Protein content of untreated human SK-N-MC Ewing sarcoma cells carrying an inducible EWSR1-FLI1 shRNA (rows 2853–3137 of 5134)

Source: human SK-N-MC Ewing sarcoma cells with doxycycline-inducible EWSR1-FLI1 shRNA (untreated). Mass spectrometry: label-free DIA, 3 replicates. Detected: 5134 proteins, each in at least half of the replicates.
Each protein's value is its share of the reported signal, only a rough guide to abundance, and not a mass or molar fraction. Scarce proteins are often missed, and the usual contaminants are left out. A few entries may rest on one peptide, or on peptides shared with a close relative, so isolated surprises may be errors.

| symbol | description | abundance (ppm) |
| --- | --- | --- |
| THOC3 | THO complex subunit 3 | 26 |
| EYA3 | Protein phosphatase EYA3 | 26 |
| ICAM1 | Intercellular adhesion molecule 1 | 26 |
| BROX | BRO1 domain-containing protein BROX | 26 |
| GMPPA | Mannose-1-phosphate guanylyltransferase regulatory subunit alpha | 26 |
| PDF | Peptide deformylase, mitochondrial | 26 |
| SNX12 | Sorting nexin-12 | 26 |
| NSMCE3 | Non-structural maintenance of chromosomes element 3 homolog | 26 |
| TKFC | Triokinase/FMN cyclase | 26 |
| KIFC1 | Kinesin-like protein KIFC1 | 26 |
| ODR4 | Protein odr-4 homolog | 26 |
| DHPS | Deoxyhypusine synthase | 26 |
| VPS53 | Vacuolar protein sorting-associated protein 53 homolog | 26 |
| ZMYM3 | Zinc finger MYM-type protein 3 | 26 |
| AIDA | Axin interactor, dorsalization-associated protein | 26 |
| CD59 | CD59 glycoprotein | 26 |
| TELO2 | Telomere length regulation protein TEL2 homolog | 26 |
| USP48 | Ubiquitin carboxyl-terminal hydrolase 48 | 26 |
| WDR33 | pre-mRNA 3' end processing protein WDR33 | 26 |
| CHMP2A | Charged multivesicular body protein 2a | 26 |
| GAMT | Guanidinoacetate N-methyltransferase | 26 |
| MRPS35 | Small ribosomal subunit protein mS35 | 26 |
| YTHDC1 | YTH domain-containing protein 1 | 25 |
| PTK2B | Protein-tyrosine kinase 2-beta | 25 |
| PPL | Periplakin | 25 |
| FUNDC2 | FUN14 domain-containing protein 2 | 25 |
| MRPS30 | Large ribosomal subunit protein mL65 | 25 |
| NUP37 | Nucleoporin Nup37 | 25 |
| PIP4K2C | Phosphatidylinositol 5-phosphate 4-kinase type-2 gamma | 25 |
| TMEM109 | Voltage-gated monoatomic cation channel TMEM109 | 25 |
| STXBP3 | Syntaxin-binding protein 3 | 25 |
| FLOT2 | Flotillin-2 | 25 |
| TOR1AIP2 | Torsin-1A-interacting protein 2 | 25 |
| SMAD4 | Mothers against decapentaplegic homolog 4 | 25 |
| MRPL21 | Large ribosomal subunit protein bL21m | 25 |
| PPP2R5C | Serine/threonine-protein phosphatase 2A 56 kDa regulatory subunit gamma isoform | 25 |
| RUSF1 | RUS family member 1 | 25 |
| H1-4 | Histone H1.4 | 25 |
| CCND1 | G1/S-specific cyclin-D1 | 25 |
| NCSTN | Nicastrin | 25 |
| MTMR1 | Phosphatidylinositol-3-phosphate phosphatase MTMR1 | 25 |
| RELCH | RAB11-binding protein RELCH | 25 |
| MAPK8IP3 | C-Jun-amino-terminal kinase-interacting protein 3 | 25 |
| ACOT13 | Acyl-coenzyme A thioesterase 13 | 25 |
| CEP290 | Centrosomal protein of 290 kDa | 25 |
| CKAP2 | Cytoskeleton-associated protein 2 | 25 |
| UBE2E1 | Ubiquitin-conjugating enzyme E2 E1 | 25 |
| PAWR | PRKC apoptosis WT1 regulator protein | 25 |
| ETFDH | Electron transfer flavoprotein-ubiquinone oxidoreductase, mitochondrial | 25 |
| GADD45GIP1 | Large ribosomal subunit protein mL64 | 24 |
| COPS7B | COP9 signalosome complex subunit 7b | 24 |
| TSPYL5 | Testis-specific Y-encoded-like protein 5 | 24 |
| JAM3 | Junctional adhesion molecule C | 24 |
| ARFGAP1 | ADP-ribosylation factor GTPase-activating protein 1 | 24 |
| MRPL40 | Large ribosomal subunit protein mL40 | 24 |
| RBM5 | RNA-binding protein 5 | 24 |
| MYO10 | Unconventional myosin-X | 24 |
| PSME3IP1 | PSME3-interacting protein | 24 |
| HDAC6 | Protein deacetylase HDAC6 | 24 |
| COX7A2 | Cytochrome c oxidase subunit 7A2, mitochondrial | 24 |
| WLS | Protein wntless homolog | 24 |
| DNAJB6 | DnaJ homolog subfamily B member 6 | 24 |
| HSD17B11 | Estradiol 17-beta-dehydrogenase 11 | 24 |
| NIP7 | 60S ribosome subunit biogenesis protein NIP7 homolog | 24 |
| MRPL47 | Large ribosomal subunit protein uL29m | 24 |
| ITSN1 | Intersectin-1 | 24 |
| NAGLU | Alpha-N-acetylglucosaminidase | 24 |
| ARMCX3 | Armadillo repeat-containing X-linked protein 3 | 24 |
| FAM171A2 | Protein FAM171A2 | 24 |
| GOPC | Golgi-associated PDZ and coiled-coil motif-containing protein | 24 |
| ERGIC3 | Endoplasmic reticulum-Golgi intermediate compartment protein 3 | 24 |
| CEP350 | Centrosome-associated protein 350 | 24 |
| GGA2 | ADP-ribosylation factor-binding protein GGA2 | 24 |
| PYCR2 | Pyrroline-5-carboxylate reductase 2 | 24 |
| GALNT7 | N-acetylgalactosaminyltransferase 7 | 24 |
| NDUFAF4 | NADH dehydrogenase [ubiquinone] 1 alpha subcomplex assembly factor 4 | 24 |
| KIF2C | Kinesin-like protein KIF2C | 24 |
| TRRAP | Transformation/transcription domain-associated protein | 24 |
| DARS2 | Aspartate--tRNA ligase, mitochondrial | 24 |
| OCRL | Inositol polyphosphate 5-phosphatase OCRL | 24 |
| MGST2 | Microsomal glutathione S-transferase 2 | 24 |
| ABI1 | Abl interactor 1 | 24 |
| SARM1 | NAD(+) hydrolase SARM1 | 24 |
| MAP2K4 | Dual specificity mitogen-activated protein kinase kinase 4 | 24 |
| CFAP20 | Cilia- and flagella-associated protein 20 | 24 |
| NDUFA8 | NADH dehydrogenase [ubiquinone] 1 alpha subcomplex subunit 8 | 24 |
| NDUFS8 | NADH dehydrogenase [ubiquinone] iron-sulfur protein 8, mitochondrial | 24 |
| IPO8 | Importin-8 | 24 |
| TIMMDC1 | Complex I assembly factor TIMMDC1, mitochondrial | 24 |
| SIGMAR1 | Sigma non-opioid intracellular receptor 1 | 24 |
| BCKDHB | 2-oxoisovalerate dehydrogenase subunit beta, mitochondrial | 24 |
| MRPL17 | Large ribosomal subunit protein bL17m | 24 |
| PIH1D1 | PIH1 domain-containing protein 1 | 24 |
| IRF6 | Interferon regulatory factor 6 | 24 |
| TNKS1BP1 | 182 kDa tankyrase-1-binding protein | 24 |
| STX8 | Syntaxin-8 | 24 |
| BPHL | Serine hydrolase BPHL | 24 |
| NUF2 | Kinetochore protein Nuf2 | 24 |
| INTS3 | Integrator complex subunit 3 | 24 |
| RPP40 | Ribonuclease P protein subunit p40 | 24 |
| CIAO1 | Probable cytosolic iron-sulfur protein assembly protein CIAO1 | 24 |
| SRP19 | Signal recognition particle 19 kDa protein | 24 |
| UTP14A | U3 small nucleolar RNA-associated protein 14 homolog A | 24 |
| EXOC2 | Exocyst complex component 2 | 23 |
| ATG4B | Cysteine protease ATG4B | 23 |
| EMILIN1 | EMILIN-1 | 23 |
| RPP38 | Ribonuclease P protein subunit p38 | 23 |
| FIS1 | Mitochondrial fission 1 protein | 23 |
| ADISSP | Adipose-secreted signaling protein | 23 |
| TTC14 | Tetratricopeptide repeat protein 14 | 23 |
| GNPDA2 | Glucosamine-6-phosphate deaminase 2 | 23 |
| EZH2 | Histone-lysine N-methyltransferase EZH2 | 23 |
| GJA1 | Gap junction alpha-1 protein | 23 |
| SRPK2 | SRSF protein kinase 2 | 23 |
| SLC4A1AP | Kanadaptin | 23 |
| MBOAT7 | Membrane-bound acylglycerophosphatidylinositol O-acyltransferase MBOAT7 | 23 |
| UQCRQ | Cytochrome b-c1 complex subunit 8 | 23 |
| DAXX | Death domain-associated protein 6 | 23 |
| SCO1 | Protein SCO1 homolog, mitochondrial | 23 |
| CECR2 | Chromatin remodeling regulator CECR2 | 23 |
| S100A13 | Protein S100-A13 | 23 |
| LEMD2 | LEM domain-containing protein 2 | 23 |
| STX18 | Syntaxin-18 | 23 |
| TTC5 | Tetratricopeptide repeat protein 5 | 23 |
| MRPS25 | Small ribosomal subunit protein mS25 | 23 |
| NBN | Nibrin | 23 |
| CNPY2 | Protein canopy homolog 2 | 23 |
| SHPK | Sedoheptulokinase | 23 |
| SCRN1 | Secernin-1 | 23 |
| PGM2L1 | Glucose 1,6-bisphosphate synthase | 23 |
| KIF1B | Kinesin-like protein KIF1B | 23 |
| LRPAP1 | Alpha-2-macroglobulin receptor-associated protein | 23 |
| TOE1 | Target of EGR1 protein 1 | 23 |
| UBL5 | Ubiquitin-like protein 5 | 23 |
| ITGAV | Integrin alpha-V | 23 |
| POLR1G | DNA-directed RNA polymerase I subunit RPA34 | 23 |
| GPSM1 | G-protein-signaling modulator 1 | 23 |
| SIPA1 | Signal-induced proliferation-associated protein 1 | 23 |
| OGFOD1 | Prolyl 3-hydroxylase OGFOD1 | 23 |
| TIMM21 | Mitochondrial import inner membrane translocase subunit Tim21 | 23 |
| GIMAP4 | GTPase IMAP family member 4 | 23 |
| CHD5 | Chromodomain-helicase-DNA-binding protein 5 | 23 |
| ITPR3 | Inositol 1,4,5-trisphosphate-gated calcium channel ITPR3 | 23 |
| EXOC6 | Exocyst complex component 6 | 23 |
| STK3 | Serine/threonine-protein kinase 3 | 23 |
| NUP210 | Nuclear pore membrane glycoprotein 210 | 23 |
| ASF1B | Histone chaperone ASF1B | 23 |
| MAP3K21 | Mitogen-activated protein kinase kinase kinase 21 | 23 |
| PAK1 | Serine/threonine-protein kinase PAK 1 | 23 |
| PLCB3 | 1-phosphatidylinositol 4,5-bisphosphate phosphodiesterase beta-3 | 23 |
| FIP1L1 | Pre-mRNA 3'-end-processing factor FIP1 | 23 |
| SEC24B | Protein transport protein Sec24B | 23 |
| MFN2 | Mitofusin-2 | 23 |
| RSRC2 | Arginine/serine-rich coiled-coil protein 2 | 23 |
| ACY1 | Aminoacylase-1 | 22 |
| AARS2 | Alanine--tRNA ligase, mitochondrial | 22 |
| FN3KRP | Ketosamine-3-kinase | 22 |
| CERS2 | Ceramide synthase 2 | 22 |
| CZIB | CXXC motif containing zinc binding protein | 22 |
| MVK | Mevalonate kinase | 22 |
| SLC4A2 | Anion exchange protein 2 | 22 |
| LNPEP | Leucyl-cystinyl aminopeptidase | 22 |
| ATG9A | Autophagy-related protein 9A | 22 |
| THEM6 | Protein THEM6 | 22 |
| ARGLU1 | Arginine and glutamate-rich protein 1 | 22 |
| RING1 | E3 ubiquitin-protein ligase RING1 | 22 |
| MEN1 | Menin | 22 |
| TIGAR | Fructose-2,6-bisphosphatase TIGAR | 22 |
| SYN1 | Synapsin-1 | 22 |
| CCDC28A | Coiled-coil domain-containing protein 28A | 22 |
| SEC11A | Signal peptidase complex catalytic subunit SEC11A | 22 |
| UBQLN1 | Ubiquilin-1 | 22 |
| SLC35B2 | Adenosine 3'-phospho 5'-phosphosulfate transporter 1 | 22 |
| SH3D19 | SH3 domain-containing protein 19 | 22 |
| PBRM1 | Protein polybromo-1 | 22 |
| NOL11 | Nucleolar protein 11 | 22 |
| SH3GLB2 | Endophilin-B2 | 22 |
| GMNN | Geminin | 22 |
| NHERF2 | Na(+)/H(+) exchange regulatory cofactor NHE-RF2 | 22 |
| CCDC43 | Coiled-coil domain-containing protein 43 | 22 |
| COX6C | Cytochrome c oxidase subunit 6C | 22 |
| EIF1AD | Probable RNA-binding protein EIF1AD | 22 |
| PHIP | PH-interacting protein | 22 |
| CIT | Citron Rho-interacting kinase | 22 |
| STRN4 | Striatin-4 | 22 |
| ASH2L | Set1/Ash2 histone methyltransferase complex subunit ASH2 | 22 |
| MDK | Midkine | 22 |
| NADK | NAD kinase | 22 |
| NUP54 | Nucleoporin p54 | 22 |
| RPRD1A | Regulation of nuclear pre-mRNA domain-containing protein 1A | 22 |
| NCOR2 | Nuclear receptor corepressor 2 | 22 |
| EPM2AIP1 | EPM2A-interacting protein 1 | 22 |
| FAM20B | Glycosaminoglycan xylosylkinase | 22 |
| SMNDC1 | Survival of motor neuron-related-splicing factor 30 | 22 |
| APOBEC3C | DNA dC->dU-editing enzyme APOBEC-3C | 22 |
| FAM114A2 | Protein FAM114A2 | 22 |
| TBC1D24 | TBC1 domain family member 24 | 22 |
| TFAM | Transcription factor A, mitochondrial | 22 |
| DIS3L2 | DIS3-like exonuclease 2 | 22 |
| EML1 | Echinoderm microtubule-associated protein-like 1 | 22 |
| HYPK | Huntingtin-interacting protein K | 22 |
| CDC16 | Cell division cycle protein 16 homolog | 22 |
| SLC29A1 | Equilibrative nucleoside transporter 1 | 22 |
| MPP1 | 55 kDa erythrocyte membrane protein | 22 |
| ELOA | Elongin-A | 22 |
| NUDT2 | Bis(5'-nucleosyl)-tetraphosphatase [asymmetrical] | 22 |
| PTPRS | Receptor-type tyrosine-protein phosphatase S | 22 |
| YY1 | Transcriptional repressor protein YY1 | 22 |
| NPC2 | NPC intracellular cholesterol transporter 2 | 22 |
| NIPBL | Nipped-B-like protein | 22 |
| SMG1 | Serine/threonine-protein kinase SMG1 | 22 |
| ATG5 | Autophagy protein 5 | 22 |
| GMDS | GDP-mannose 4,6 dehydratase | 22 |
| RABEP2 | Rab GTPase-binding effector protein 2 | 22 |
| KIF14 | Kinesin-like protein KIF14 | 21 |
| RBBP6 | E3 ubiquitin-protein ligase RBBP6 | 21 |
| COIL | Coilin | 21 |
| MANF | Mesencephalic astrocyte-derived neurotrophic factor | 21 |
| RAPGEF6 | Rap guanine nucleotide exchange factor 6 | 21 |
| MSH3 | DNA mismatch repair protein Msh3 | 21 |
| MRPL41 | Large ribosomal subunit protein mL41 | 21 |
| TUBGCP2 | Gamma-tubulin complex component 2 | 21 |
| KCTD12 | BTB/POZ domain-containing protein KCTD12 | 21 |
| TRIM5 | Tripartite motif-containing protein 5 | 21 |
| TMA16 | Translation machinery-associated protein 16 | 21 |
| NT5DC2 | 5'-nucleotidase domain-containing protein 2 | 21 |
| AP2S1 | AP-2 complex subunit sigma | 21 |
| NF1 | Neurofibromin | 21 |
| APLP2 | Amyloid beta precursor like protein 2 | 21 |
| TRAPPC1 | Trafficking protein particle complex subunit 1 | 21 |
| GID8 | Glucose-induced degradation protein 8 homolog | 21 |
| BTAF1 | TATA-binding protein-associated factor 172 | 21 |
| TAF6 | Transcription initiation factor TFIID subunit 6 | 21 |
| MRPS16 | Small ribosomal subunit protein bS16m | 21 |
| BRD2 | Bromodomain-containing protein 2 | 21 |
| GAPDHS | Glyceraldehyde-3-phosphate dehydrogenase, testis-specific | 21 |
| EMC3 | ER membrane protein complex subunit 3 | 21 |
| NDUFA11 | NADH dehydrogenase [ubiquinone] 1 alpha subcomplex subunit 11 | 21 |
| THG1L | Probable tRNA(His) guanylyltransferase | 21 |
| HMGCL | Hydroxymethylglutaryl-CoA lyase, mitochondrial | 21 |
| CDK11B | Cyclin-dependent kinase 11B | 21 |
| LYPLAL1 | Lysophospholipase-like protein 1 | 21 |
| GPAM | Glycerol-3-phosphate acyltransferase 1, mitochondrial | 21 |
| RABEPK | Rab9 effector protein with kelch motifs | 21 |
| ECD | Protein ecdysoneless homolog | 21 |
| TERF2IP | Telomeric repeat-binding factor 2-interacting protein 1 | 21 |
| LARP4B | La-related protein 4B | 21 |
| CCNB1 | G2/mitotic-specific cyclin-B1 | 21 |
| DIDO1 | Death-inducer obliterator 1 | 21 |
| CMSS1 | Protein CMSS1 | 21 |
| TRAFD1 | TRAF-type zinc finger domain-containing protein 1 | 21 |
| TSEN15 | tRNA-splicing endonuclease subunit Sen15 | 21 |
| GSK3A | Glycogen synthase kinase-3 alpha | 21 |
| HELLS | Lymphoid-specific helicase | 21 |
| SAP30BP | SAP30-binding protein | 21 |
| ACTR1B | Beta-centractin | 21 |
| MYLK | Myosin light chain kinase, smooth muscle | 21 |
| RNF214 | RING finger protein 214 | 21 |
| SCARB1 | Scavenger receptor class B member 1 | 21 |
| CEPT1 | Choline/ethanolaminephosphotransferase 1 | 21 |
| RMDN3 | Regulator of microtubule dynamics protein 3 | 21 |
| ALPL | Alkaline phosphatase, tissue-nonspecific isozyme | 21 |
| ANKRA2 | Ankyrin repeat family A protein 2 | 21 |
| RPS27L | Ribosomal protein eS27-like | 21 |
| TRMT2B | tRNA (uracil-5-)-methyltransferase homolog B | 21 |
| GPX4 | Phospholipid hydroperoxide glutathione peroxidase GPX4 | 20 |
| ALDH1L1 | Cytosolic 10-formyltetrahydrofolate dehydrogenase | 20 |
| STAT2 | Signal transducer and activator of transcription 2 | 20 |
| PIGU | GPI-anchor transamidase component PIGU | 20 |
| CLTCL1 | Clathrin heavy chain 2 | 20 |
| VPS45 | Vacuolar protein sorting-associated protein 45 | 20 |
| PXDN | Peroxidasin homolog | 20 |
| ZNF622 | Cytoplasmic 60S subunit biogenesis factor ZNF622 | 20 |
| TRAPPC3 | Trafficking protein particle complex subunit 3 | 20 |
| DCAKD | Dephospho-CoA kinase domain-containing protein | 20 |
| HAGH | Hydroxyacylglutathione hydrolase, mitochondrial | 20 |
| PAXBP1 | PAX3- and PAX7-binding protein 1 | 20 |
| ZC3HC1 | Zinc finger C3HC-type protein 1 | 20 |
| TPP1 | Tripeptidyl-peptidase 1 | 20 |
| ERCC6L | DNA excision repair protein ERCC-6-like | 20 |
| ARL6IP5 | PRA1 family protein 3 | 20 |
| SREK1 | Splicing regulatory glutamine/lysine-rich protein 1 | 20 |
| PRKACB | cAMP-dependent protein kinase catalytic subunit beta | 20 |
| TXNDC9 | Thioredoxin domain-containing protein 9 | 20 |
| NOP53 | Ribosome biogenesis protein NOP53 | 20 |